Title: Uncharacterized protein YPL245W (YPL245W) in Saccharomyces cerevisiae

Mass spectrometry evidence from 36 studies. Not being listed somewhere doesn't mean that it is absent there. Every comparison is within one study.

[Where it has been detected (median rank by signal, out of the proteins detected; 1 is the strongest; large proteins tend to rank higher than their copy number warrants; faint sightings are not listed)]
- cultured cells [no. 2100 of 3700 (33 studies, middle half 1700 to 2200)]

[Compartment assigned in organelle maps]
- cytosol [yeast cells]

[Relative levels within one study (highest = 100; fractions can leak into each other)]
- fractions of cultured cells: crude membranes 100, whole 63, carbonate-washed membranes 43, ER membranes, Rtn1 immunoisolation 18
- fractions of cultured cells: 78,000 g pellet 100, 1,000 g pellet 60, 3,000 g pellet 55, 24,000 g pellet 41, down to 12,000 g pellet 26

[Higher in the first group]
- 2 h recovery vs YPE growth, wild type, in Saccharomyces cerevisiae cells: 1.7x (n=3)
- spe1 deletion vs wild type, both under 6 h nitrogen starvation, in Saccharomyces cerevisiae BY4741 yeast cells: 2.2x (n=4)
- rrp6 deletion vs wild type, both naive, in Saccharomyces cerevisiae BY4741 rrp6 deletion cells vs Saccharomyces cerevisiae BY4741 wild-type cells: 2.6x (n=4)
- 37 °C vs 23 °C in wild type, in mitochondria isolated from Saccharomyces cerevisiae YPH499 cells: 2x (n=4)

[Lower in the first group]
- 42 °C for 30 min vs 25 °C, in soluble fraction of Saccharomyces cerevisiae cultures: 2.5x (n=6)
- 46 °C for 10 min vs 25 °C, in soluble fraction of Saccharomyces cerevisiae cultures: quantified only in 25 °C (n=3)
- 46 °C for 30 min vs 25 °C, in soluble fraction of Saccharomyces cerevisiae cultures: quantified only in 25 °C (n=3)
- ups1Δ vs wild type, in Saccharomyces cerevisiae cells grown in synthetic complete glucose medium: 2.3x (n=4)
- 42 °C for 60 min vs 25 °C, wild type, in Saccharomyces cerevisiae cells: 2.9x (n=3)
- 42 °C for 60 min vs 25 °C, Hsf1-depleted Msn2/4-deleted cells, in Saccharomyces cerevisiae cells: quantified only in Mutant soluble 25C (n=3)
- Hsf1 depletion with Msn2/Msn4 deletion vs wild type, at 42 °C for 60 min, in Saccharomyces cerevisiae cells: quantified only in WT soluble 42C (n=3)
- oleate vs glucose as carbon source, in whole cells of Saccharomyces cerevisiae strain BY4741: 3.1x (n=4)
- Sam37 S194E,S199E,T201E phosphomimetic mutant vs wild type, both at 37 °C, in mitochondria isolated from Saccharomyces cerevisiae YPH499 cells: 1.5x (n=4)